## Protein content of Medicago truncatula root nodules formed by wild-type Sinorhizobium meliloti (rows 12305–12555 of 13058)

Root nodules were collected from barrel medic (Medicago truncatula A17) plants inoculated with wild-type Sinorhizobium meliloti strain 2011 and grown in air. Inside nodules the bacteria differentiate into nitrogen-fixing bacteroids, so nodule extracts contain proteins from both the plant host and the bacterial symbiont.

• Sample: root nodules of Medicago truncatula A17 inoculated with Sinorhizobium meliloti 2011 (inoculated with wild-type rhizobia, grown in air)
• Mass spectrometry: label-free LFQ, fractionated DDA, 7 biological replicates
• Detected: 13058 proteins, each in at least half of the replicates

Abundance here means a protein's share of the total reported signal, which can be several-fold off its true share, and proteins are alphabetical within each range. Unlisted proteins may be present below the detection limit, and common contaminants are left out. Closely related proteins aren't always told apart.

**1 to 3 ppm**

| id | protein id | description | organism |
| --- | --- | --- | --- |
| 11405415 | G7IVH5 | Pectinesterase | Medicago truncatula |
| 11406189 | G7IH09 | 2OG-Fe(II) oxygenase family oxidoreductase | Medicago truncatula |
| 11406342 | G7K6S6 | Ribonuclease P protein subunit P38, related protein | Medicago truncatula |
| 11406601 | G7K6Z2 | Glycosyltransferase family 92 protein | Medicago truncatula |
| 11406748 | G7ZY42 | Short-chain dehydrogenase-reductase | Medicago truncatula |
| 11407078 | G7JZ13 | LysM type receptor kinase | Medicago truncatula |
| 11407117 | G7IHC1 | 50S ribosomal L24-like protein | Medicago truncatula |
| 11407412 | G7K6R0 | Putative transcription factor MYB family | Medicago truncatula |
| 11407910 | G7IHC3 | Dual-specificity kinase domain protein | Medicago truncatula |
| 11408197 | G7JAN0 | ARM repeat protein | Medicago truncatula |
| 11408266 | G7J777 | Transmembrane protein, putative | Medicago truncatula |
| 11409010 | G7JKB8 | Cullin-like protein | Medicago truncatula |
| 11409058 | G7IAT2 | Putative ribose-5-phosphate isomerase | Medicago truncatula |
| 11409184 | G7IB92 | Abscisic acid receptor | Medicago truncatula |
| 11409410 | G7K6B4 | Nodule-specific Glycine Rich Peptide | Medicago truncatula |
| 11409853 | G7K658 | Uncharacterized protein | Medicago truncatula |
| 11410156 | G7LFF5 | Uncharacterized protein | Medicago truncatula |
| 11410374 | G7J3M8 | Nitrate reductase | Medicago truncatula |
| 11410873 | G7KD97 | DUF3133 family protein | Medicago truncatula |
| 11411486 | B7FMV5 | Uncharacterized protein | Medicago truncatula |
| 11411506 | G7J4Z8 | 8-oxoguanine-DNA glycosylase | Medicago truncatula |
| 11412151 | G7K2V8 | Thiol-disulfide oxidoreductase DCC | Medicago truncatula |
| 11413679 | G7LJN9 | Inositol oxygenase | Medicago truncatula |
| 11414354 | G7J7H5 | Protein yippee-like | Medicago truncatula |
| 11414628 | G7L8W1 | Glutelin type-B-like protein | Medicago truncatula |
| 11415996 | Q2HWA9 | 20S proteasome, A and B subunits | Medicago truncatula |
| 11416530 | G7JWE5 | Mechanosensitive ion channel-like protein | Medicago truncatula |
| 11417211 | G7I596 | Cysteine-rich receptor-kinase-like protein | Medicago truncatula |
| 11419395 | G7J060 | Glutathione S-transferase, amino-terminal domain protein | Medicago truncatula |
| 11420597 | G7J0K6 | LRP1 carboxy-terminal domain protein | Medicago truncatula |
| 11420911 | G7J6X8 | HXXXD-type acyl-transferase family protein | Medicago truncatula |
| 11421623 | G7IA07 | Receptor-like kinase | Medicago truncatula |
| 11421922 | G7IE86 | PPR containing plant-like protein | Medicago truncatula |
| 11422357 | A2Q4Y9 | Aminoacyl-tRNA synthetase, class Ia | Medicago truncatula |
| 11424667 | G7JT67 | Subtilisin-like serine protease | Medicago truncatula |
| 11424791 | G7K6I4 | Pre-mRNA processing protein PRP39, putative | Medicago truncatula |
| 11425388 | G7IC91 | LRR receptor-like kinase | Medicago truncatula |
| 11426765 | G7JB26 | Phospholipase D | Medicago truncatula |
| 11427630 | G7JW16 | L-lactate dehydrogenase | Medicago truncatula |
| 11428779 | G7LBM8 | Alpha/beta hydrolase family protein | Medicago truncatula |
| 11429368 | G7JWM9 | Putative transcription factor WRKY family | Medicago truncatula |
| 11429945 | G7KD12 | Oxygen-evolving enhancer protein 2-1 | Medicago truncatula |
| 11430341 | G7IK02 | Putative XS domain-containing protein | Medicago truncatula |
| 11431724 | Q2HUH2 | BZIP transcription factor | Medicago truncatula |
| 11431922 | G7I8Z3 | Protein phosphatase 2C family protein | Medicago truncatula |
| 11433242 | G7K4E0 | GRAS family transcription factor | Medicago truncatula |
| 11433708 | G7K4V1 | Armadillo/beta-catenin-like repeat protein | Medicago truncatula |
| 11433997 | G7K3V0 | Queuosine salvage protein | Medicago truncatula |
| 11435183 | G7J5S9 | Gamma-tubulin complex component | Medicago truncatula |
| 11435542 | G7L5H0 | Methyltransferase type 11 | Medicago truncatula |
| 11436298 | G7KG86 | Uncharacterized protein | Medicago truncatula |
| 11436331 | G7IHR4 | Uncharacterized protein | Medicago truncatula |
| 11436788 | G7KT53 | PPR containing plant-like protein | Medicago truncatula |
| 11436933 | Q2HRD8 | Barwin-related endoglucanase | Medicago truncatula |
| 11436946 | G7JW23 | Putative cellular retinaldehyde binding/alpha-tocopherol transport, CRAL/TRIO | Medicago truncatula |
| 11436955 | G7KY24 | Putative SOS response associated peptidase (SRAP) | Medicago truncatula |
| 11437867 | G7KVX8 | Putative phosphodiesterase I | Medicago truncatula |
| 11438453 | G7L2L5 | Cysteine synthase | Medicago truncatula |
| 11438735 | B7FIL7 | BZIP transcription factor | Medicago truncatula |
| 11439673 | B7FMM5 | Uncharacterized protein | Medicago truncatula |
| 11439998 | G7KNZ9 | Putative transcription factor C2H2 family | Medicago truncatula |
| 11440015 | G7KPF6 | Putative major facilitator, sugar transporter, major facilitator superfamily | Medicago truncatula |
| 11440209 | G7JQY3 | Putative transcription factor TCP family | Medicago truncatula |
| 11440359 | G7IKE7 | Mediator of RNA polymerase II transcription subunit 33A | Medicago truncatula |
| 11440982 | G7LE38 | Putative pleiotropic drug resistance protein PDR/CDR | Medicago truncatula |
| 11441149 | G7IG77 | Putative Rab-GTPase-TBC domain-containing protein | Medicago truncatula |
| 11442030 | G7KRU1 | Putative transcription factor MYB/SANT family | Medicago truncatula |
| 11442795 | G7JL17 | Putative transcription factor YEATS family | Medicago truncatula |
| 11442920 | G7ILU0 | Fasciclin domain protein | Medicago truncatula |
| 11443262 | G7JQM0 | PPR containing plant-like protein | Medicago truncatula |
| 11443406 | G7JIR1 | GDP-fucose protein O-fucosyltransferase | Medicago truncatula |
| 11443488 | G7J9P4 | Putative DNA-binding protein BIN4 | Medicago truncatula |
| 11444833 | G7J1I8 | Tornado protein | Medicago truncatula |
| 11444942 | G7JQL1 | Glucan endo-1,3-beta-glucosidase | Medicago truncatula |
| 11445082 | A2Q296 | General substrate transporter | Medicago truncatula |
| 11445385 | G7IG49 | UPF0481 plant-like protein | Medicago truncatula |
| 11445423 | G7JU47 | Acyl-[acyl-carrier-protein] hydrolase | Medicago truncatula |
| 11445525 | A2Q3B6 | DUF946 family protein | Medicago truncatula |
| 11445619 | G7ILX9 | Pentatricopeptide (PPR) repeat protein | Medicago truncatula |
| 11445670 | G7JCP9 | DUF1685 family protein | Medicago truncatula |
| 11446690 | G7JHS4 | Phosphatase 2C family protein | Medicago truncatula |
| 25479708 | A0A072TIG0 | Uncharacterized protein | Medicago truncatula |
| 25481952 | A0A072VP31 | PPPDE thiol peptidase family protein, putative | Medicago truncatula |
| 25482366 | A0A072VFR0 | Bidirectional sugar transporter SWEET | Medicago truncatula |
| 25483364 | A0A072VTU1 | Chaperone DnaJ domain protein | Medicago truncatula |
| 25483609 | A0A072VUM2 | Putative Zein-binding domain-containing protein | Medicago truncatula |
| 25483665 | A0A072VJB5 | Myb/SANT-like DNA-binding domain protein | Medicago truncatula |
| 25483872 | A0A072VJS9 | Serine/Threonine-kinase KIPK-like protein | Medicago truncatula |
| 25485159 | A0A072VP71 | Acetyltransferase (GNAT) domain protein | Medicago truncatula |
| 25485424 | A0A072VQP0 | Ribosome biogenesis protein slx9-like | Medicago truncatula |
| 25485692 | A0A072W2J7 | Plant/T32G24-2 protein | Medicago truncatula |
| 25486096 | A0A072V429 | Extracellular dermal glycoprotein | Medicago truncatula |
| 25486347 | A0A072VG12 | Short-chain dehydrogenase/reductase family protein | Medicago truncatula |
| 25486483 | I3TAT7 | Early flowering protein | Medicago truncatula |
| 25487370 | A0A072VAY8 | NADPH-protochlorophyllide oxidoreductase | Medicago truncatula |
| 25487710 | A0A072VC63 | Methyltransferase 21D-like protein | Medicago truncatula |
| 25489491 | A0A072UZJ7 | Plant/F13M23-20 protein | Medicago truncatula |
| 25489546 | I3T405 | NHL domain protein | Medicago truncatula |
| 25490197 | A0A072V297 | Uncharacterized protein | Medicago truncatula |
| 25490726 | A0A072UXC4 | NAD-dependent protein deacetylase SRT2 | Medicago truncatula |
| 25490743 | A0A072UWA4 | Putative amino acid transporter, transmembrane domain-containing protein | Medicago truncatula |
| 25491094 | A0A072UZF3 | AP2/B3 transcription factor family protein | Medicago truncatula |
| 25491505 | A0A072USU3 | PfkB family carbohydrate kinase | Medicago truncatula |
| 25491551 | A0A072UH47 | Plant inositol phosphorylceramide synthase | Medicago truncatula |
| 25492218 | A0A072UV90 | Serine/Threonine-kinase Nek4 | Medicago truncatula |
| 25492993 | A0A072UNB9 | O-fucosyltransferase family protein | Medicago truncatula |
| 25493029 | A0A072UMB3 | Phosphatidylinositol-4-phosphate 5-kinase family protein | Medicago truncatula |
| 25493159 | A0A072UYX7 | Putative GTP-binding protein, ribosome biogenesis, YsxC | Medicago truncatula |
| 25494128 | A0A072UTJ9 | Beta-glucosidase | Medicago truncatula |
| 25495472 | A0A072U7S1 | Pmr5/Cas1p GDSL/SGNH-like acyl-esterase family protein | Medicago truncatula |
| 25495524 | A0A072U7A1 | Proline dehydrogenase | Medicago truncatula |
| 25495619 | A0A072U6G9 | Cytochrome P450 family 709 protein | Medicago truncatula |
| 25496200 | A0A072U877 | Oxidoreductase family, NAD-binding rossmann fold protein | Medicago truncatula |
| 25496332 | A0A072U9L6 | Albumin-2 protein | Medicago truncatula |
| 25496889 | A0A072UMI5 | Protein vernalization insensitive-like protein | Medicago truncatula |
| 25496981 | A0A072UMX7 | Leucine-rich receptor-like kinase family protein | Medicago truncatula |
| 25497672 | A0A072U7M3 | Receptor-like kinase | Medicago truncatula |
| 25498004 | A0A072TXI8 | DNA repair UVH3-like protein | Medicago truncatula |
| 25499091 | A0A072U1Y3 | BTB/POZ/MATH-domain protein | Medicago truncatula |
| 25499129 | A0A072U340 | ATP-dependent RNA helicase DHX35 | Medicago truncatula |
| 25499667 | A0A072UFD9 | Epoxide hydrolase | Medicago truncatula |
| 25500629 | A0A072TYF3 | D-arabinono-1,4-lactone oxidase-like protein | Medicago truncatula |
| 25500880 | A0A072TZC6 | Gibberellin 2-beta-dioxygenase | Medicago truncatula |
| 25500881 | A0A072TNX6 | Calmodulin-binding heat-shock protein | Medicago truncatula |
| 25500981 | A0A072TP77 | Putative transcription factor TCP family | Medicago truncatula |
| 25501057 | A0A072TZW3 | Folate-sensitive fragile site protein FRA10AC1 | Medicago truncatula |
| 25501370 | A0A072TS66 | Polygalacturonase plant-like protein | Medicago truncatula |
| 25501796 | A0A072TUY9 | Non-specific serine/threonine protein kinase | Medicago truncatula |
| 25502202 | A0A072TVP0 | Calcineurin B-like protein 4-1 | Medicago truncatula |
| 25502204 | A0A072TWI2 | Putative chromatin regulator PHD family | Medicago truncatula |
| 25502314 | A0A072TP39 | Shaggy-like kinase | Medicago truncatula |
| 25502630 | A0A072TS26 | Receptor-like serine/threonine-protein kinase | Medicago truncatula |
| A0A072TGG1 | A0A072TGG1 | Expansin-like protein B1 | Medicago truncatula |
| A0A072TL09 | A0A072TL09 | Plant acid phosphatase | Medicago truncatula |
| A0A072TPK8 | A0A072TPK8 | Coiled-coil vesicle tethering protein, putative | Medicago truncatula |
| A0A072TWJ9 | A0A072TWJ9 | Cell division cycle-like protein | Medicago truncatula |
| A0A072TZK5 | A0A072TZK5 | Transmembrane amino acid transporter family protein | Medicago truncatula |
| A0A072TZN4 | A0A072TZN4 | Putative transcription regulator Others family | Medicago truncatula |
| A0A072U3H4 | A0A072U3H4 | Sel1 repeat protein | Medicago truncatula |
| A0A072UBB3 | A0A072UBB3 | Carbohydrate-binding protein of the ER protein | Medicago truncatula |
| A0A072UD68 | A0A072UD68 | Peptidyl-prolyl cis-trans isomerase | Medicago truncatula |
| A0A072UDR1 | A0A072UDR1 | Long-chain-alcohol oxidase | Medicago truncatula |
| A0A072UGL5 | A0A072UGL5 | Aquaporin PIP1.1 | Medicago truncatula |
| A0A072ULD8 | A0A072ULD8 | Pathogenesis-related thaumatin family protein | Medicago truncatula |
| A0A072UPT2 | A0A072UPT2 | Putative methyltransferase type 12, double-stranded RNA-binding domain-containing protein | Medicago truncatula |
| A0A072URY6 | A0A072URY6 | Alpha-rhamnosidase-like protein | Medicago truncatula |
| A0A072UU76 | A0A072UU76 | GDP-fucose protein O-fucosyltransferase | Medicago truncatula |
| A0A072V4R1 | A0A072V4R1 | DNA-binding bromodomain protein | Medicago truncatula |
| A0A072VDY9 | A0A072VDY9 | Syntaxin 6, amino-terminal protein | Medicago truncatula |
| A0A072VFB2 | A0A072VFB2 | Small RNA degrading nuclease | Medicago truncatula |
| A0A072VQJ7 | A0A072VQJ7 | Myosin heavy chain-like protein | Medicago truncatula |
| acrE | acrE | Putative acriflavin resistance protein | Sinorhizobium meliloti |
| cpdR2 | cpdR2 | Putative 2-component receiver domain protein | Sinorhizobium meliloti |
| DELLA2 | A0A396GMX6 | DELLA protein 2 | Medicago truncatula |
| G7ID67 | G7ID67 | Haloacid dehalogenase-like hydrolase | Medicago truncatula |
| G7ID88 | G7ID88 | Membrane-bound O-acyltransferase family MBOAT protein | Medicago truncatula |
| G7IJU3 | G7IJU3 | Peroxidase | Medicago truncatula |
| G7IMT2 | G7IMT2 | GDSL-like lipase/acylhydrolase | Medicago truncatula |
| G7J0B4 | G7J0B4 | Rossmann-fold NAD(P)-binding domain protein | Medicago truncatula |
| G7J357 | G7J357 | Alpha-galactosidase | Medicago truncatula |
| G7J3L4 | G7J3L4 | Histone-lysine N-methyltransferase | Medicago truncatula |
| G7J9U5 | G7J9U5 | Phospholipase D Y | Medicago truncatula |
| G7JAB0 | G7JAB0 | Pathogenic type III effector avirulence factor Avr AvrRpt-cleavage: cleavage site protein | Medicago truncatula |
| G7JED6 | G7JED6 | Autophagy 18 (ATG18) protein B, related protein | Medicago truncatula |
| G7JI13 | G7JI13 | Adenosine/AMP deaminase | Medicago truncatula |
| G7JK43 | G7JK43 | Acid beta-fructofuranosidase | Medicago truncatula |
| G7JSL9 | G7JSL9 | Receptor-like kinase theseus protein | Medicago truncatula |
| G7JT08 | G7JT08 | RNA helicase | Medicago truncatula |
| G7JYD6 | G7JYD6 | Uncharacterized protein | Medicago truncatula |
| G7JYX4 | G7JYX4 | ABC transporter B family protein | Medicago truncatula |
| G7KGW5 | G7KGW5 | Glycosyltransferase family protein | Medicago truncatula |
| G7KJU8 | G7KJU8 | S-adenosyl-L-methionine-dependent methyltransferase | Medicago truncatula |
| G7LDK1 | G7LDK1 | Cytochrome P450 family protein | Medicago truncatula |
| G7LIS6 | G7LIS6 | Dual specificity phosphatase family protein | Medicago truncatula |
| G8A1N6 | G8A1N6 | DnaJ domain protein | Medicago truncatula |
| G8A1R6 | G8A1R6 | 50S ribosomal protein L31 | Medicago truncatula |
| Glb1-2 | A0A072ULZ1 | Anaerobic nitrite reductase Glb1-2 | Medicago truncatula |
| hypN | hypN | Hydroxyproline ABC transporter,permease component | Sinorhizobium meliloti |
| ID:35915959 | ID:35915959 | hypothetical protein | Sinorhizobium meliloti |
| ID:35916069 | ID:35916069 | Putative dehydratase/enolase | Sinorhizobium meliloti |
| ID:35916494 | ID:35916494 | Transcriptional regulator,TetR family | Sinorhizobium meliloti |
| ID:35919655 | ID:35919655 | hypothetical protein | Sinorhizobium meliloti |
| ID:35919751 | ID:35919751 | Permease,MFS | Sinorhizobium meliloti |
| ID:35921557 | ID:35921557 | Oxidoreductase | Sinorhizobium meliloti |
| ID:35922015 | ID:35922015 | Transcriptional regulator,GntR family | Sinorhizobium meliloti |
| ID:35922619 | ID:35922619 | OsmC-like protein | Sinorhizobium meliloti |
| ID:35934938 | ID:35934938 | Hypothetical protein | Sinorhizobium meliloti |
| ID:35935122 | ID:35935122 | Putative TRAP-type dicarboxylate transporter,periplasmic solute-binding component | Sinorhizobium meliloti |
| ID:35935311 | ID:35935311 | Putative ATP-binding transport protein | Sinorhizobium meliloti |
| ID:35936358 | ID:35936358 | hypothetical protein | Sinorhizobium meliloti |
| ID:35936541 | ID:35936541 | hypothetical protein | Sinorhizobium meliloti |
| ID:35936983 | ID:35936983 | Putative two component sensor histidine kinase | Sinorhizobium meliloti |
| ID:35938088 | ID:35938088 | Putative two-component response regulator | Sinorhizobium meliloti |
| ID:35938354 | ID:35938354 | Putative sugar uptake ABC transporter ATP-binding protein | Sinorhizobium meliloti |
| ID:35965331 | ID:35965331 | Putative cytochrome P450 monooxygenase | Sinorhizobium meliloti |
| ID:35965591 | ID:35965591 | putative transmembrane protein | Sinorhizobium meliloti |
| ID:35966226 | ID:35966226 | putative HTH-type transcriptional regulator,LysR family | Sinorhizobium meliloti |
| ID:35966519 | ID:35966519 | putative transcriptional regulator | Sinorhizobium meliloti |
| ID:35966704 | ID:35966704 | hypothetical protein | Sinorhizobium meliloti |
| ID:35967370 | ID:35967370 | putative transmembrane protein | Sinorhizobium meliloti |
| ID:35967827 | ID:35967827 | Putative gentiobiose,salicin,and cellobiose ABC transporter,periplasmic solute-binding component | Sinorhizobium meliloti |
| ID:35967849 | ID:35967849 | Putative peptide transport ATP-binding ABC transporter | Sinorhizobium meliloti |
| ID:35967882 | ID:35967882 | hypothetical protein | Sinorhizobium meliloti |
| ID:35967928 | ID:35967928 | hypothetical protein | Sinorhizobium meliloti |
| ID:35968016 | ID:35968016 | Hypothetical protein | Sinorhizobium meliloti |
| ID:35968019 | ID:35968019 | Putative aspartate racemase | Sinorhizobium meliloti |
| ID:35968249 | ID:35968249 | Putative esterase/lipase | Sinorhizobium meliloti |
| ID:35968562 | ID:35968562 | Sugar import ATP-binding protein | Sinorhizobium meliloti |
| ID:35968613 | ID:35968613 | Hypothetical protein | Sinorhizobium meliloti |
| ID:35968618 | ID:35968618 | Putative carbohydrate kinase | Sinorhizobium meliloti |
| ID:35968619 | ID:35968619 | Putative carbohydrate kinase | Sinorhizobium meliloti |
| ID:35968629 | ID:35968629 | Carbohydrate kinase | Sinorhizobium meliloti |
| ID:35969061 | ID:35969061 | Transcription regulator AraC family | Sinorhizobium meliloti |
| ID:35973267 | ID:35973267 | Putative ATP binding ABC transporter | Sinorhizobium meliloti |
| mexF1 | mexF1 | putative multidrug-efflux system transmembrane protein | Sinorhizobium meliloti |
| msbA2 | msbA2 | Polysaccharide exporting ABC transporter,ATP-binding and permease components | Sinorhizobium meliloti |
| mtbC | mtbC | Putative dimethylamine corrinoid protein | Sinorhizobium meliloti |
| MTR_0082s0160 | A0A072TI35 | Cytochrome c oxidase subunit 3 | Medicago truncatula |
| MTR_1g037010 | A0A072VGK9 | NBS-LRR type disease resistance protein | Medicago truncatula |
| MTR_1g038850 | G7IBH0 | ARM repeat protein | Medicago truncatula |
| MTR_1g492590 | A0A072VPT8 | Myotubularin-like phosphatase II-like protein | Medicago truncatula |
| MTR_2g036890 | G7IN25 | U3 small nucleolar RNA-associated-like protein | Medicago truncatula |
| MTR_3g019010 | G7IW27 | Integrator complex subunit-like protein | Medicago truncatula |
| MTR_3g064190 | G7J7W3 | p-loop nucleoside triphosphate hydrolase superfamily protein | Medicago truncatula |
| MTR_3g073560 | A0A072UYM3 | Transcription factor TGA7, putative | Medicago truncatula |
| MTR_3g088625 | A0A072V116 | Histone-lysine N-methyltransferase ASHH2, putative | Medicago truncatula |
| MTR_4g031150 | G7JKV2 | Ethylene receptor | Medicago truncatula |
| MTR_4g068000 | G7JDS3 | Plant regulator RWP-RK family protein | Medicago truncatula |
| MTR_4g086150 | G7JL86 | LAG1 longevity assurance-like protein | Medicago truncatula |
| MTR_4g112830 | G7JT53 | Kinetochore-like protein | Medicago truncatula |
| MTR_5g016870 | G7K5B7 | Histone-lysine N-methyltransferase | Medicago truncatula |
| MTR_5g021080 | G7KF19 | NB-ARC domain disease resistance protein | Medicago truncatula |
| MTR_5g032340 | G7JXP3 | SHSP domain-containing protein | Medicago truncatula |
| MTR_5g066450 | G7JYE9 | Hydroxyproline-rich glycoprotein family protein, putative | Medicago truncatula |
| MTR_5g067170 | G7K602 | Glycosyltransferase | Medicago truncatula |
| MTR_5g088510 | G7K7S1 | PPR containing plant-like protein | Medicago truncatula |
| MTR_5g090760 | G7K395 | F0F1-type ATP synthase, epsilon subunit | Medicago truncatula |
| MTR_6g038540 | A0A072U8I9 | Peroxisomal membrane 22 kDa (Mpv17/PMP22) family protein | Medicago truncatula |
| MTR_6g040070 | A0A072UJL1 | DEAD/DEAH-box helicase | Medicago truncatula |
| MTR_6g066300 | A0A072UAI4 | Integral membrane protein, putative | Medicago truncatula |
| MTR_6g083010 | A0A072UD47 | Wall-associated receptor kinase galacturonan-binding protein | Medicago truncatula |
| MTR_7g066810 | A0A072U100 | Putative mRNA (Guanine-N(7)-)-methyltransferase | Medicago truncatula |
| MTR_7g079420 | G7KQK5 | Myb-like domain-containing protein | Medicago truncatula |
| MTR_7g106190 | A0A072U4F3 | Armadillo/beta-catenin-like repeat protein | Medicago truncatula |
| MTR_8g067420 | G7LHS2 | tRNA-dihydrouridine synthase | Medicago truncatula |
| MTR_8g080140 | A0A072TT04 | Polynucleotide 5-hydroxyl-kinase NOL9-like protein | Medicago truncatula |
| ndiB | ndiB | Putative nutrient deprivation-induced protein | Sinorhizobium meliloti |
| phaD2 | phaD2 | putative Na(+)/H(+)-antiporter | Sinorhizobium meliloti |
| psbA | G7JG21 | Photosystem II protein D1 | Medicago truncatula |
| rmlC | rmlC | Putative dTDP-4-dehydrorhamnose 3,5-epimerase | Sinorhizobium meliloti |
| rsiA1 | rsiA1 | Anti-sigma factor | Sinorhizobium meliloti |